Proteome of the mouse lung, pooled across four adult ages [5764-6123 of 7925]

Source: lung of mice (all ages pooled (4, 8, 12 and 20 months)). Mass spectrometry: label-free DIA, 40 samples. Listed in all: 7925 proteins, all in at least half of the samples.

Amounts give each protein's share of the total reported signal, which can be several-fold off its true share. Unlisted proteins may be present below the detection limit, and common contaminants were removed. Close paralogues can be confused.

rank	gene name	share (ppm)	seen in
5764	Arhgef5	5.5	40/40
5765	Lpcat2	5.5	40/40
5766	Jmjd6	5.4	39/40
5767	Ppp1r8	5.4	40/40
5768	Rgl3	5.4	30/40
5769	Fam83b	5.4	31/40
5770	Timm10b	5.4	40/40
5771	Fcer1g	5.4	38/40
5772	Emsy	5.4	35/40
5773	Spint2	5.4	40/40
5774	Gcc2	5.4	40/40
5775	Prpf40b	5.4	27/40
5776	Phf14	5.4	40/40
5777	Kiaa1210	5.4	25/40
5778	Os9	5.4	40/40
5779	Mtmr14	5.4	40/40
5780	Serhl	5.4	40/40
5781	Antxr2	5.4	40/40
5782	Rnf11	5.4	40/40
5783	Garre1	5.4	40/40
5784	Irf9	5.4	28/40
5785	Pigg	5.4	39/40
5786	Abca7	5.4	40/40
5787	Ubl7	5.4	23/40
5788	Cnih1	5.4	36/40
5789	Dtnbp1	5.4	34/40
5790	Senp7	5.4	40/40
5791	Kirrel1	5.4	40/40
5792	Ly75	5.4	40/40
5793	Mettl13	5.4	40/40
5794	Mad1l1	5.4	40/40
5795	Atf7ip	5.4	40/40
5796	Fcf1	5.4	27/40
5797	Selenon	5.3	37/40
5798	Ipo11	5.3	40/40
5799	Ogdhl	5.3	40/40
5800	Map2k5	5.3	40/40
5801	Dcun1d2	5.3	40/40
5802	Mrpl11	5.3	39/40
5803	Adam15	5.3	40/40
5804	Mast4	5.3	40/40
5805	Gpnmb	5.3	31/40
5806	Uox	5.3	25/40
5807	Ankrd46	5.3	35/40
5808	Max	5.3	39/40
5809	Il3ra	5.3	39/40
5810	Wdr19	5.3	40/40
5811	Dclk1	5.3	40/40
5812	Ubash3b	5.3	40/40
5813	Txndc15	5.3	40/40
5814	Cdk18	5.3	39/40
5815	Patl1	5.3	40/40
5816	Pck1	5.3	37/40
5817	Sp1	5.3	40/40
5818	Ndufa4l2	5.3	36/40
5819	Armt1	5.3	40/40
5820	Cep250	5.3	36/40
5821	Reg3g	5.3	38/40
5822	Cpeb4	5.3	40/40
5823	Sh3gl2	5.3	33/40
5824	Chdh	5.3	38/40
5825	Mars2	5.2	40/40
5826	Slc35f6	5.2	40/40
5827	Atp1b2	5.2	40/40
5828	Pcmtd1	5.2	40/40
5829	Rrm2b	5.2	40/40
5830	Ascc2	5.2	40/40
5831	Tnrc6b	5.2	40/40
5832	Pof1b	5.2	40/40
5833	Ankzf1	5.2	40/40
5834	Nav3	5.2	40/40
5835	Tmem243	5.2	39/40
5836	Ahr	5.2	39/40
5837	Ube2g1	5.2	40/40
5838	Dnaaf9	5.2	39/40
5839	Chuk	5.2	40/40
5840	Prom1	5.2	39/40
5841	Trrap	5.2	40/40
5842	Timm22	5.2	32/40
5843	Gabarap	5.2	22/40
5844	Arfrp1	5.2	40/40
5845	Dalrd3	5.2	38/40
5846	Gosr1	5.2	40/40
5847	Dhx57	5.2	40/40
5848	Camsap2	5.2	40/40
5849	Q8K039	5.2	35/40
5850	Numbl	5.2	36/40
5851	Slc25a45	5.2	39/40
5852	Slc25a15	5.2	32/40
5853	Igkv19-93	5.2	34/40
5854	Ythdf1	5.2	30/40
5855	Tbc1d24	5.2	39/40
5856	Thnsl1	5.2	40/40
5857	Tdrd7	5.2	40/40
5858	Aox4	5.2	23/40
5859	Mcl1	5.2	40/40
5860	Slc31a1	5.2	40/40
5861	Anapc13	5.1	36/40
5862	Pgpep1	5.1	37/40
5863	Coro2a	5.1	40/40
5864	Rbks	5.1	40/40
5865	Mrpl16	5.1	40/40
5866	Mta3	5.1	40/40
5867	Gpalpp1	5.1	40/40
5868	Atp7b	5.1	40/40
5869	Pde1b	5.1	40/40
5870	Gtf2f2	5.1	40/40
5871	Zhx3	5.1	40/40
5872	Dgkd	5.1	40/40
5873	Mrpl1	5.1	40/40
5874	Plxna2	5.1	40/40
5875	Abi2	5.1	40/40
5876	Thtpa	5.1	39/40
5877	Zfyve19	5.1	40/40
5878	Ift46	5.1	40/40
5879	Oas1a	5.1	40/40
5880	Slc50a1	5.1	40/40
5881	Enpp5	5.1	24/40
5882	Pikfyve	5.1	40/40
5883	Dok3	5.1	40/40
5884	Terf2ip	5.1	40/40
5885	Galnt18	5.1	31/40
5886	Cd180	5.1	40/40
5887	Wdr33	5.1	40/40
5888	Spef1	5.1	40/40
5889	Raf1	5.1	40/40
5890	Tmem87b	5.1	40/40
5891	Trpv2	5.1	40/40
5892	Mrpl19	5.1	40/40
5893	Vps37c	5.1	40/40
5894	P3h1	5.1	40/40
5895	Aaas	5	40/40
5896	Pid1	5	40/40
5897	Ergic2	5	38/40
5898	Pomgnt2	5	35/40
5899	Tmem259	5	40/40
5900	Morc2a	5	36/40
5901	Gipc3	5	40/40
5902	Dolpp1	5	40/40
5903	Foxo1	5	40/40
5904	Unk	5	40/40
5905	Scaf11	5	40/40
5906	Ttc5	5	40/40
5907	Nol9	5	40/40
5908	Siglec1	5	40/40
5909	Brd3	5	40/40
5910	Slc1a3	5	40/40
5911	Ccdc40	5	40/40
5912	Psmd10	5	40/40
5913	Rce1	5	34/40
5914	Hal	5	24/40
5915	Map1lc3a	5	40/40
5916	Ttc9c	5	39/40
5917	F8a1	5	40/40
5918	Atp13a3	5	34/40
5919	Ntpcr	4.9	40/40
5920	Etv6	4.9	40/40
5921	Ces1b	4.9	39/40
5922	Hspb7	4.9	38/40
5923	Commd7	4.9	40/40
5924	Dusp22	4.9	39/40
5925	Tnip2	4.9	40/40
5926	Taf6	4.9	40/40
5927	Amy2a5	4.9	40/40
5928	Dnttip2	4.9	40/40
5929	Ang	4.9	40/40
5930	Rwdd4	4.9	40/40
5931	Rem1	4.9	40/40
5932	Tut7	4.9	40/40
5933	Usp54	4.9	40/40
5934	Adamtsl4	4.9	40/40
5935	Gpc3	4.9	39/40
5936	Lipt2	4.9	40/40
5937	Pllp	4.9	26/40
5938	Itga4	4.9	36/40
5939	Tacc2	4.9	40/40
5940	Terf2	4.9	40/40
5941	Ciao3	4.9	39/40
5942	Utp18	4.9	40/40
5943	Kif16b	4.9	40/40
5944	Ak7	4.8	40/40
5945	Tep1	4.8	40/40
5946	Eef2k	4.8	40/40
5947	Pigt	4.8	40/40
5948	Haus7	4.8	40/40
5949	Atg2a	4.8	40/40
5950	Tmem41b	4.8	40/40
5951	Exoc6	4.8	37/40
5952	Brd2	4.8	40/40
5953	Prr14	4.8	37/40
5954	Smpdl3b	4.8	40/40
5955	Trim34a	4.8	39/40
5956	Dimt1	4.8	40/40
5957	Tmem165	4.8	40/40
5958	Wapl	4.8	40/40
5959	Rab2b	4.8	39/40
5960	Fam3a	4.8	38/40
5961	Pitpnm3	4.8	40/40
5962	Arhgap26	4.8	40/40
5963	Wdr47	4.8	40/40
5964	Nagpa	4.8	40/40
5965	Crocc	4.8	40/40
5966	Nubpl	4.8	40/40
5967	Sil1	4.8	40/40
5968	Osbpl10	4.8	40/40
5969	Cdk7	4.8	34/40
5970	Il4i1	4.8	30/40
5971	Nsun6	4.8	40/40
5972	Tbpl1	4.8	39/40
5973	Il4r	4.8	39/40
5974	Fhl2	4.8	39/40
5975	Champ1	4.8	40/40
5976	Cby1	4.7	40/40
5977	Smg6	4.7	40/40
5978	Sgf29	4.7	40/40
5979	Abcd2	4.7	40/40
5980	Utp15	4.7	40/40
5981	Rfc4	4.7	40/40
5982	Procr	4.7	40/40
5983	Chchd7	4.7	39/40
5984	Znf330	4.7	40/40
5985	Sim1	4.7	40/40
5986	Dsg2	4.7	39/40
5987	Clp1	4.7	40/40
5988	Kctd21	4.7	32/40
5989	Lrrn4cl	4.7	33/40
5990	Secisbp2l	4.7	40/40
5991	Tceal5	4.7	29/40
5992	Plekho1	4.7	40/40
5993	Rcl1	4.7	40/40
5994	Mettl16	4.7	38/40
5995	Cep55	4.7	29/40
5996	Wars2	4.7	40/40
5997	Mcur1	4.7	39/40
5998	Pias1	4.7	39/40
5999	H2-M3	4.7	40/40
6000	Brap	4.7	40/40
6001	Gdap2	4.7	40/40
6002	Mrpl28	4.6	38/40
6003	Ago3	4.6	40/40
6004	Aktip	4.6	40/40
6005	Zfyve1	4.6	40/40
6006	Uqcc1	4.6	39/40
6007	Nup188	4.6	40/40
6008	Yeats4	4.6	40/40
6009	Ypel5	4.6	40/40
6010	Hyal1	4.6	40/40
6011	Imp3	4.6	37/40
6012	Slc7a7	4.6	37/40
6013	Rnf121	4.6	40/40
6014	Fam120b	4.6	39/40
6015	Gmip	4.6	40/40
6016	Pld2	4.6	40/40
6017	Ldlrap1	4.6	40/40
6018	Pus7	4.6	40/40
6019	Pacrg	4.6	37/40
6020	Hps5	4.6	40/40
6021	Ggt1	4.6	37/40
6022	Rapgef3	4.6	40/40
6023	Polr1b	4.6	31/40
6024	Pak1	4.6	40/40
6025	Mcmbp	4.6	40/40
6026	Ap5b1	4.6	40/40
6027	Hat1	4.6	40/40
6028	Hrc	4.6	39/40
6029	Trarg1	4.6	33/40
6030	Klhl42	4.5	37/40
6031	Tut1	4.5	40/40
6032	Cfap418	4.5	40/40
6033	Mrpl24	4.5	38/40
6034	Tle4	4.5	36/40
6035	Mrpl50	4.5	30/40
6036	Vav3	4.5	38/40
6037	Plekhh2	4.5	39/40
6038	Oscp1	4.5	40/40
6039	Dcaf1	4.5	40/40
6040	Pi4k2b	4.5	40/40
6041	Kalrn	4.5	40/40
6042	Sars2	4.5	40/40
6043	Cnot6l	4.5	37/40
6044	Arnt	4.5	40/40
6045	Tmem163	4.5	36/40
6046	Ncoa1	4.5	38/40
6047	Casp9	4.5	39/40
6048	Bop1	4.5	40/40
6049	Chrac1	4.5	40/40
6050	Sema3a	4.5	37/40
6051	Ipo13	4.5	40/40
6052	Krit1	4.5	38/40
6053	Thada	4.5	40/40
6054	Lig3	4.5	40/40
6055	Rnf135	4.4	39/40
6056	Otulin	4.4	40/40
6057	C1ra	4.4	40/40
6058	Mup20	4.4	22/40
6059	Ubfd1	4.4	32/40
6060	Ptprd	4.4	40/40
6061	Elf2	4.4	40/40
6062	Itch	4.4	40/40
6063	Thap11	4.4	40/40
6064	F2r	4.4	39/40
6065	Acox2	4.4	40/40
6066	Igfbp3	4.4	40/40
6067	Rab33b	4.4	30/40
6068	Tmub1	4.4	40/40
6069	Abcc5	4.4	40/40
6070	Slc7a6os	4.4	40/40
6071	Ighv7-1	4.4	26/40
6072	Tmem164	4.4	20/40
6073	Utp23	4.4	32/40
6074	Itih5	4.4	40/40
6075	Sp3	4.4	40/40
6076	Trim35	4.4	40/40
6077	Higd1b	4.4	39/40
6078	Msln	4.4	40/40
6079	Las1l	4.4	40/40
6080	Dph2	4.4	40/40
6081	Map2	4.4	34/40
6082	Ighv8-8	4.4	28/40
6083	Ppil2	4.4	40/40
6084	Cdc42se2	4.4	40/40
6085	Cd79a	4.4	20/40
6086	Lmbrd1	4.4	40/40
6087	Smg9	4.4	40/40
6088	Fuca2	4.4	28/40
6089	Mup3	4.4	23/40
6090	Nufip2	4.4	40/40
6091	Phrf1	4.4	31/40
6092	Rrp1	4.4	39/40
6093	Sptbn2	4.3	40/40
6094	Tjap1	4.3	40/40
6095	Ica1	4.3	38/40
6096	Ift81	4.3	40/40
6097	Fnbp4	4.3	40/40
6098	Nfya	4.3	40/40
6099	Cog8	4.3	40/40
6100	Dennd6a	4.3	40/40
6101	Slc2a4	4.3	40/40
6102	Spns2	4.3	40/40
6103	Pcnx3	4.3	24/40
6104	Stat5a	4.3	40/40
6105	Marveld1	4.3	40/40
6106	Gba2	4.3	40/40
6107	Ten1	4.3	23/40
6108	Ss18	4.3	37/40
6109	Ksr1	4.3	40/40
6110	Mepce	4.3	40/40
6111	Dync2li1	4.3	34/40
6112	Mrpl14	4.3	39/40
6113	Ebna1bp2	4.3	40/40
6114	Arhgap22	4.3	40/40
6115	Akr1b7	4.3	27/40
6116	Angptl2	4.3	40/40
6117	Flt1	4.3	40/40
6118	Pold3	4.3	38/40
6119	Ttc21a	4.3	40/40
6120	Bpnt2	4.3	29/40
6121	Hdac3	4.3	40/40
6122	Sema3f	4.3	40/40
6123	AI182371	4.3	40/40